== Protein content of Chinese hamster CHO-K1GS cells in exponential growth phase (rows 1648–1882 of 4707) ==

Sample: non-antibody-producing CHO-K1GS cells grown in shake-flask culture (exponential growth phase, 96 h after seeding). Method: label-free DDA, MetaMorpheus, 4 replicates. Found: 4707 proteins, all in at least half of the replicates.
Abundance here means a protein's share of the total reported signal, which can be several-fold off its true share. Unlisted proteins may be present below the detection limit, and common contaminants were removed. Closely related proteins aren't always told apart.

Isocitrate dehydrogenase (LOC100761102) [G3HU51]  0.012%
Condensin complex subunit 2 (Ncaph) [G3H042]  0.012%
Protein transport protein SEC23 (I79_001865) [G3GVW1]  0.012%
Syntaxin-6 (I79_006311) [G3H7H9]  0.012%
Ubiquitin carboxyl-terminal hydrolase 14 (I79_014744) [G3HUX4]  0.012%
peptidylprolyl isomerase (I79_007372) [G3HAC4]  0.012%
peptidylprolyl isomerase (Fkbp2) [G3I881]  0.012%
Oxidoreductase HTATIP2 (Htatip2) [G3HE39]  0.012%
SAFB-like transcription modulator (H671_4g12145) [G3GRM4]  0.012%
tyrosine--tRNA ligase (I79_022296) [G3IEY6]  0.012%
Proteasome activator complex subunit 1 (I79_008549) [G3HDE5]  0.012%
ISY1 splicing factor homolog (Isy1) [G3HID7]  0.012%
Eukaryotic translation initiation factor 1 (Eif1) [G3HLU5]  0.012%
Proteasome activator complex subunit 2 (Psme2) [G3HDE3]  0.012%
Succinate dehydrogenase cytochrome b560 subunit, mitochondrial (I79_014393) [G3HTZ2]  0.012%
Fragile X mental retardation syndrome-related protein 2 (I79_002741) [G3GY70]  0.012%
Ras GTPase-activating-like protein IQGAP2 (I79_004639) [G3H331]  0.012%
Transcription initiation factor IIF subunit alpha (Gtf2f1) [G3HCK7]  0.012%
WD repeat-containing protein 18 (I79_009208) [G3HF54]  0.012%
long-chain-fatty-acid--CoA ligase (I79_012377) [G3HNN8]  0.012%
Saccharopine dehydrogenase-like oxidoreductase (I79_006371) [G3H7N6]  0.012%
aldehyde dehydrogenase (NAD(+)) (I79_003937) [G3H1B2]  0.012%
Large ribosomal subunit protein mL45 (I79_005693) [G3H5V1]  0.012%
UDP-glucuronosyltransferase (LOC100755423) [G3IET7]  0.012%
RAB11B, member RAS oncogene family (Rab11b) [G3I5Q9]  0.012%
Tight junction protein ZO-2 (I79_025481) [G3ING0]  0.012%
Cullin-5 (Cul5) [G3I0C6]  0.012%
Liprin-beta-1 (I79_017000) [G3I0V9]  0.012%
Guanine nucleotide-binding protein subunit alpha-11 (I79_013821) [G3HSI8]  0.012%
Cullin-4B (I79_016255) [G3HYW3]  0.012%
Ribosomal RNA-processing protein 7-like A (I79_016822) [G3I0E0]  0.012%
RNA helicase (Ddx49) [G3H484]  0.012%
E2 ubiquitin-conjugating enzyme (I79_013714) [G3HS88]  0.012%
BAG family molecular chaperone regulator 3 (Bag3) [G3ICC2]  0.012%
Vacuolar proton pump subunit B (I79_006080) [G3H6W0]  0.012%
Kinesin-like protein KIF20A (I79_009150) [G3HEZ8]  0.012%
Cysteine and glycine-rich protein 1 (Csrp1) [G3H3I9]  0.012%
Multifunctional methyltransferase subunit TRM112-like protein (I79_019749) [G3I886]  0.012%
Cleavage and polyadenylation specificity factor subunit 1 (I79_015349) [G3HWL7]  0.012%
Citrate lyase subunit beta-like protein, mitochondrial (I79_009810) [G3HGS0]  0.012%
Guanine nucleotide-binding protein G(Q) subunit alpha (I79_020584) [G3IAG1]  0.012%
Pescadillo-like (I79_017096) [G3I150]  0.012%
FERM, ARHGEF and pleckstrin domain-containing protein 1 (Farp1) [G3GS69]  0.011%
ER membrane protein complex subunit 3 (Emc3) [G3GX34]  0.011%
Protein DEK (I79_001326) [G3GUG7]  0.011%
Cytochrome b5 (I79_021140) [G3IBV7]  0.011%
Dolichol-phosphate mannosyltransferase subunit 1 (I79_009096) [G3HEU9]  0.011%
Chloride intracellular channel protein (I79_012085) [G3HMU4]  0.011%
Coiled-coil domain containing 115 (Ccdc115) [G3HXE0]  0.011%
DNA-directed RNA polymerase II subunit E (I79_009214) [G3HF59]  0.011%
Small ribosomal subunit protein mS40 (I79_013161) [G3HQQ6]  0.011%
Regulator of telomere elongation helicase 1 (RTEL1) [G3HGZ7]  0.011%, found in 2 of 4
RNA polymerase-associated protein LEO1 (I79_000125) [G3GRH6]  0.011%
Adapter molecule crk (I79_014183) [G3HTF8]  0.011%
Polyglutamine-binding protein 1 (Pqbp1) [G3HNC8]  0.011%
Essential for reactive oxygen species protein (I79_002440) [G3GXF0]  0.011%
Peripheral plasma membrane protein CASK (I79_000592) [G3GSH8]  0.011%
Kanadaptin (Slc4a1ap) [G3GW95]  0.011%
Vesicle-fusing ATPase (I79_025997) [G3IPS2]  0.011%
FAST kinase domain-containing protein 2 (Fastkd2) [G3HDK4]  0.011%
Kinesin-like protein (I79_001551) [G3GV24]  0.011%
Thioredoxin-like protein 1 (I79_005547) [G3H5G6]  0.011%
V-type proton ATPase subunit G (Atp6v1g1) [G3HHY9]  0.011%
SEC23-interacting protein (I79_020769) [G3IAY3]  0.011%
Renin receptor (I79_000575) [G3GSG4]  0.011%
ATP-dependent 6-phosphofructokinase (I79_021781) [G3IDJ8]  0.011%
Cleavage stimulation factor 50 kDa subunit (Cstf1) [G3HBL5]  0.011%
Large ribosomal subunit protein bL21m (Mrpl21) [G3IEZ6]  0.011%
Proteasome subunit beta (H671_1g3226) [G3HQT0]  0.011%
High mobility group protein B1 (I79_002087) [G3GWG3]  0.011%
Nck-associated protein 1 (I79_006673) [G3H8H3]  0.011%
Ribosome production factor 2 homolog (I79_012052) [G3HMT0]  0.011%
DnaJ-like subfamily C member 13 (I79_003235) [G3GZH5]  0.011%
Large ribosomal subunit protein bL19m (Mrpl19) [G3H0P3]  0.011%
Matrix metalloproteinase-14 (I79_013395) [G3HRD0]  0.011%
Pyridoxal phosphate homeostasis protein (PROSC) [G3H1G7]  0.011%
Nucleoporin NUP188-like (I79_023067) [G3IGZ0]  0.011%
Eukaryotic initiation factor 4A-II (Eif4a2) [G3HYG2]  0.011%
Peptidyl-prolyl cis-trans isomerase (Ppil4) [G3H3S9]  0.011%
Protein FAM59B (I79_002544) [G3GXQ2]  0.011%
long-chain-fatty-acid--CoA ligase (I79_013946) [G3HSU8]  0.011%
Nucleolar complex protein 4-like (I79_008135) [G3HCC8]  0.011%
Golgi SNAP receptor complex member 1 (I79_013357) [G3HR92]  0.011%
Torsin-3A (I79_015161) [G3HW13]  0.011%
Ras-related protein Rab-4 (Rab4a) [G3GX26]  0.011%
Aminoacyl tRNA synthase complex-interacting multifunctional protein 2 (AIMP2) [Q9WVM7]  0.011%
ADP-ribosylation factor 6 (Arf6) [G3IMU0]  0.011%
Host cell factor (I79_013957) [G3HSV9]  0.011%
Zinc finger protein 830 (I79_001079) [G3GTU0]  0.011%
PITSLRE serine/threonine-protein kinase CDC2L1 (I79_024193) [G3IK01]  0.011%
mRNA turnover protein 4-like (I79_014308) [G3HTT0]  0.011%
Early endosome antigen 1 (I79_018911) [G3I600]  0.011%
Tyrosine-protein phosphatase non-receptor type 23 (Ptpn23) [G3HKR3]  0.011%
Uridine 5'-monophosphate synthase (Umps) [G3GSP0]  0.011%
Gastric intrinsic factor (I79_023744) [G3IIS0]  0.011%
Phospholipase A2 (Pla2g4a) [G3GWV5]  0.011%
Exportin-4 (Xpo4) [G3H8I5]  0.011%
ESF1-like (I79_015571) [G3HX54]  0.011%
5'-(N(7)-methylguanosine 5'-triphospho)-[mRNA] hydrolase (Dcp1a) [G3GUU4]  0.011%
26S proteasome non-ATPase regulatory subunit 2 (I79_017808) [G3I308]  0.011%
Large ribosomal subunit protein uL16 (I79_021029) [G3IBK4]  0.011%
inorganic diphosphatase (I79_024732) [G3ILG6]  0.011%
DNA-directed RNA polymerase subunit (I79_010857) [G3HJK9]  0.011%
Mago homolog, exon junction complex subunit (Magoh) [G3GTN1]  0.011%
Lysocardiolipin acyltransferase 1 (Lclat1) [G3GW77]  0.011%
Cell cycle regulator Mat89Bb-like (Ints13) [G3I0X3]  0.011%
Transmembrane protein 115 (Tmem115) [G3H8B8]  0.011%
Large ribosomal subunit protein uL24m (Mrpl24) [G3HG71]  0.011%
Ankyrin repeat and LEM domain-containing protein 2 (Ankle2) [G3HCD4]  0.011%
Anoctamin (I79_023987) [G3IJF3]  0.011%
Nucleoporin 58 (Nup58) [G3H8R9]  0.011%
Autophagy-related protein 9 (Atg9a) [G3HWF3]  0.011%
Uncharacterized protein KIAA0090 (I79_014423) [G3HU20]  0.011%
Cytochrome c oxidase assembly factor 7 (LOC100756398) [G3GW05]  0.011%
Transmembrane emp24 domain-containing protein 1 (I79_005865) [G3H6B1]  0.011%
Signal recognition particle 54 kDa protein (I79_019885) [G3I8K9]  0.011%
CMP-N-acetylneuraminate-beta-galactosamide-alpha-2,3-sialyltransferase 1 (I79_025546) [G3INL9]  0.011%
Atlastin-3 (I79_021367) [G3ICG9]  0.011%
28S ribosomal protein S17 (Mrps17) [G3I2M4]  0.011%
Neuroplastin (I79_008975) [G3HEJ1]  0.011%
Calcium uptake protein 1, mitochondrial (Micu1) [G3HJ28]  0.011%
28S ribosomal protein S11, mitochondrial (Mrps11) [G3IHZ9]  0.011%
Nesprin-2 (I79_005353) [G3H4Y9]  0.011%
Calpastatin (I79_006176) [G3H750]  0.011%
G protein nucleolar 3 like (Gnl3l) [G3H7T0]  0.011%
Cob(I)yrinic acid a,c-diamide adenosyltransferase, mitochondrial (Mmab) [G3HI80]  0.011%
YTH domain-containing family protein (Ythdf1) [G3HGX9]  0.011%
Transmembrane 9 superfamily member (Tm9sf1) [G3HDD7]  0.011%
Biphenyl hydrolase like (Bphl) [G3IEG5]  0.011%
RAB9A, member RAS oncogene family (Rab9a) [G3I185]  0.011%
Lactadherin (I79_024197) [G3IK05]  0.011%
Polyadenylate-binding protein 2 (I79_013417) [G3HRF0]  0.011%
Phosphoglucomutase-2 (Pgm2) [G3IFE7]  0.011%
Serine/threonine-protein kinase PRP4 homolog (I79_003071) [G3GZ20]  0.011%
60S ribosomal protein L7a (I79_014285) [G3HTQ7]  0.01%
Putative G-protein coupled receptor 111 (I79_014208) [G3HTI3]  0.01%
Junction plakoglobin (I79_011694) [G3HLU9]  0.01%
39S ribosomal protein L18, mitochondrial (I79_009787) [G3HGP7]  0.01%
Enoyl-[acyl-carrier-protein] reductase, mitochondrial (Mecr) [G3H1X7]  0.01%
Cytoplasmic protein (Nck2) [G3H5P3]  0.01%, found in 2 of 4
Cytochrome c oxidase subunit 7A2, mitochondrial (LOC100767351) [G3H0Q2]  0.01%
Citron Rho-interacting kinase (Cit) [G3GU69]  0.01%
Small ribosomal subunit protein uS10m (Mrps10) [G3HR54]  0.01%
Sialidase-1 (H671_1g2776) [G3HZE3]  0.01%
Integrin-linked protein kinase (ilk) [C0SSX9]  0.01%
Vacuolar protein sorting 45 homolog (Vps45) [G3H2U9]  0.01%
Tyrosine-protein phosphatase non-receptor type 9 (I79_003604) [G3H0E9]  0.01%
peptidylprolyl isomerase (Fkbp14) [G3HX09]  0.01%
Heat shock-related 70 kDa protein 2 (Hspa2) [G3H4Z8]  0.01%
AP-1 complex subunit mu-1 (I79_005177) [G3H4H6]  0.01%
Nucleolar protein 8 (Nol8) [G3HP25]  0.01%
Beta-hexosaminidase (Hexa) [G3H3P8]  0.01%
Receptor expression-enhancing protein (I79_009156) [G3HF04]  0.01%
RNA-binding protein PNO1 (H671_1g1784) [G3HEG1]  0.01%
Ras suppressor protein 1 (Rsu1) [G3HN65]  0.01%
Tripartite motif-containing protein 25 (I79_003959) [G3H1D2]  0.01%
Mitochondrial import inner membrane translocase subunit Tim16 (Pam16) [G3HS72]  0.01%
SWI/SNF-related matrix-associated actin-dependent regulator of chromatin subfamily D member 2 (I79_008314) [G3HCU7]  0.01%
[Protein ADP-ribosylarginine] hydrolase (I79_017258) [G3I1J6]  0.01%
Acyl carrier protein (Ndufab1) [G3IIU8]  0.01%
Ataxin-10 (I79_021377) [G3ICH9]  0.01%
SUMO-activating enzyme subunit 2 (I79_014638) [G3HUM5]  0.01%
RING-type E3 ubiquitin transferase (I79_004952) [G3H3W2]  0.01%
Kynurenine--oxoglutarate transaminase 3 (I79_024709) [G3ILE4]  0.01%
Small ribosomal subunit protein mS31 (H671_1g2830) [G3HHK0]  0.01%
Ubiquinol-cytochrome-c reductase complex assembly factor 3 (LOC100751590) [G3I061]  0.01%
Dedicator of cytokinesis protein 7 (I79_003201) [G3GZD8]  0.01%
Cohesin subunit SA (I79_015986) [G3HY68]  0.01%
Glutamyl-tRNA(Gln) amidotransferase subunit B, mitochondrial (Gatb) [G3ID32]  0.01%
Peptidyl-prolyl cis-trans isomerase (I79_022278) [G3IEX3]  0.01%
DnaJ-like subfamily A member 1 (I79_019991) [G3I8V9]  0.01%
Alpha-centractin (Actr1a) [G3HXW9]  0.01%
M-phase phosphoprotein 8 (I79_008513) [G3HDG7]  0.01%
Large ribosomal subunit protein uL14m (Mrpl14) [G3HC89]  0.01%
Clusterin (Clu) [G3HNJ3]  0.01%
La-related protein 4B (I79_000038) [G3GR95]  0.01%
Prefoldin subunit 5 (Pfdn5) [G3HV50]  0.01%
Solute carrier family 12 member 7 (I79_025289) [G3IMY2]  0.01%
Ras-related protein R-Ras2 (I79_013779) [G3HSE8]  0.01%
SURP and G-patch domain containing 1 (Sugp1) [G3H468]  0.01%
Vacuolar protein sorting-associated protein 29 (H671_4g12767) [G3H2A5]  0.01%
La-related protein 1 (I79_009468) [G3HFV1]  0.01%
Adducin 1 (Add1) [G3I0J3]  0.01%
RNA helicase (LOC100766941) [G3IG24]  0.01%
Large ribosomal subunit protein mL40 (Mrpl40) [G3HEN4]  0.01%
N-acylneuraminate cytidylyltransferase (I79_009906) [G3HH11]  0.01%
Tropomyosin alpha-1 chain-like protein (H671_1g1638) [G3H4I2]  0.01%
Agrin (I79_018184) [G3I437]  0.01%
60S ribosomal protein L6 (I79_001178) [G3GU30]  0.01%
Hepatocyte growth factor-regulated tyrosine kinase substrate (Hgs) [G3GX75]  0.01%
Splicing factor 3B subunit 5 (Sf3b5) [G3H6X4]  0.01%
Calponin (I79_009211) [G3HF56]  0.01%
alpha-mannosidase (I79_003606) [G3H0F1]  0.01%
Replication factor C subunit 5 (I79_001208) [G3GU57]  0.01%
Inter-alpha-trypsin inhibitor heavy chain H5 (I79_000007) [G3GR64]  0.01%
NADH dehydrogenase [ubiquinone] iron-sulfur protein 6, mitochondrial (I79_024719) [G3ILF4]  0.01%
Glutaredoxin-3 (I79_024482) [G3IKS9]  0.01%
Zyxin (I79_011418) [G3HL33]  0.01%
Ankycorbin (I79_011173) [G3HKF3]  0.01%
Sorting nexin-8 (I79_001692) [G3GVF5]  0.0099%
GPI transamidase component PIG-T (I79_011679) [G3HLT6]  0.0099%
NF-kappa-B-repressing factor (I79_006200) [G3H773]  0.0099%
Receptor-type tyrosine-protein phosphatase S (I79_008197) [G3HCI6]  0.0099%
DDRGK domain-containing protein 1 (I79_005032) [G3H437]  0.0099%
non-specific serine/threonine protein kinase (I79_007123) [G3H9P3]  0.0099%
Metastasis-associated protein MTA3 (I79_001564) [G3GV34]  0.0099%
non-specific serine/threonine protein kinase (Pak2) [G3GSK4]  0.0099%
Transmembrane protein 214 (I79_002561) [G3GXR9]  0.0099%
Follistatin-related protein 1 (I79_007438) [G3HAI3]  0.0099%
Clathrin interactor 1 (I79_009453) [G3HFT8]  0.0098%
Pre-mRNA branch site protein p14 (Sf3b6) [G3GZP1]  0.0098%
Ribosome-releasing factor 2, mitochondrial (I79_015804) [G3HXN9]  0.0098%
Nuclear valosin-containing protein-like (I79_017020) [G3I0X8]  0.0098%
Bromodomain and WD repeat-containing protein 2 (Wdr11) [G3ICS0]  0.0098%
S-formylglutathione hydrolase (Esd) [G3I3W4]  0.0098%
Chromosome alignment maintaining phosphoprotein 1 (Champ1) [G3GZN6]  0.0098%
Fibroblast growth factor (I79_015863) [G3HXU8]  0.0098%
Ribose-phosphate pyrophosphokinase 1 (I79_014877) [G3HV97]  0.0098%
DNA mismatch repair protein (I79_005641) [G3H5Q5]  0.0098%
Pericentriolar material 1 protein (I79_003174) [G3GZB3]  0.0098%
Nurim (Nrm) [G3HQQ1]  0.0098%
Twinfilin-1 (I79_020820) [G3IB32]  0.0097%
Aldehyde dehydrogenase family 16 member A1 (Aldh16a1) [G3I000]  0.0097%
NADH dehydrogenase [ubiquinone] 1 alpha subcomplex subunit 4 (I79_013258) [G3HR00]  0.0097%
tRNA nucleotidyl transferase 1 (Trnt1) [G3H337]  0.0097%
ATP-dependent RNA helicase (H671_3g9185) [G3IBN5]  0.0097%
Large ribosomal subunit protein mL44 (I79_023783) [G3IIV5]  0.0097%
Four and a half LIM domains protein 1 (I79_005974) [G3H6K9]  0.0097%
Cold shock domain-containing protein E1 (I79_010806) [G3HJG1]  0.0097%
Protein bicaudal D-like 2 (I79_012537) [G3HP33]  0.0097%
Chromosome 3 C19orf53 homolog (C3H19orf53) [G3HCZ6]  0.0097%
IMP U3 small nucleolar ribonucleoprotein 3 (Imp3) [G3H0E6]  0.0097%
Torsin (Tor1a) [G3IGZ7]  0.0097%
RING-type E3 ubiquitin transferase (I79_013745) [G3HSB5]  0.0096%, found in 3 of 4
Splicing factor, arginine/serine-rich 12 (Srek1) [G3H4M8]  0.0096%